Fascin (FSCN1) in Bos taurus

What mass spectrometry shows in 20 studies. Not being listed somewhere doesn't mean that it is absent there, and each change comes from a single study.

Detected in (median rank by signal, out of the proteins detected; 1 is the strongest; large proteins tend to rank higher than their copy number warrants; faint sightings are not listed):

granulosa cells [no. 55 of 4100 (1 study)]
endometrial epithelial cells [no. 100 of 1700 (1 study)]
cerebral cortex [no. 120 of 1200 (1 study)]
corpus luteum [no. 200 of 1700 (1 study)]
rumen epithelium [no. 270 of 3000 (1 study)]
vitreous humor [no. 200 of 1200 (1 study)]
myoblasts [no. 420 of 4800 (1 study)]
blastocyst [no. 290 of 2300 (1 study)]
testis [no. 430 of 4400 (1 study)]
arcuate nucleus [no. 440 of 4300 (1 study)]
MDBK cells (Bos taurus with Caprine alphaherpesvirus 1) [no. 530 of 3100 (1 study)]
foodcrust [no. 150 of 230 (1 study)]
MDBK cells [no. 580 of 3100 (1 study)]
anterior pituitary [no. 770 of 3800 (1 study)]
submandibular gland [no. 770 of 3100 (1 study)]
kidney [no. 1500 of 5200 (1 study)]
sperm [no. 1400 of 2500 (1 study)]

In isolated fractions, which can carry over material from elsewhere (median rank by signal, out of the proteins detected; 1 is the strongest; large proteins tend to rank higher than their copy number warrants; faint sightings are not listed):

ovarian cortex, decellularized extracellular matrix [no. 220 of 1900 (1 study)]
bone, guanidine HCl extract [no. 180 of 620 (1 study)]
ovarian medulla, decellularized extracellular matrix [no. 370 of 2200 (1 study)]
rod outer segments, membranes [no. 450 of 2900 (1 study)]
endometrium, decellularized extracellular matrix [no. 560 of 1900 (1 study)]

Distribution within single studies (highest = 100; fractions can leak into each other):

ovarian cortex decellularized extracellular matrix 100, ovarian medulla decellularized extracellular matrix 47, endometrium decellularized extracellular matrix 25, oviduct decellularized extracellular matrix 14

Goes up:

blastocyst vs 8-12 cell stage [pools of 4 in vivo-developed embryos from Holstein donor cows]: quantified only in blastocyst (n=4)

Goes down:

estrous cycle day 8-12 vs day 5-7 [corpus luteum of German Fleckvieh dairy cows]: 1.6x (n=8)

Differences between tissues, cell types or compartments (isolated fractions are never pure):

endometrium vs oviduct [Bos taurus decellularized extracellular matrix]: 1.7x higher (n=10)
ovarian cortex vs ovarian medulla [Bos taurus decellularized extracellular matrix]: 1.9x higher (n=10)